**bfrG Putative outer membrane ferric siderophore receptor, Pseudomonas aeruginosa**

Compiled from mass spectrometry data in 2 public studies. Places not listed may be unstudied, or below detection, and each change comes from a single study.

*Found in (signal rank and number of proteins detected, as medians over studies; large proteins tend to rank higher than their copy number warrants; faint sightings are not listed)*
pellicle biofilm | rank 1200 of 1800 (1 study)
cultured cells | rank 2600 of 4400 (1 study)

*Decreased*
nutrient-replete growth vs 48 h nitrogen starvation [Pseudomonas aeruginosa UCBPP-PA14 cells in MOPS minimal medium]: 6× (n=4)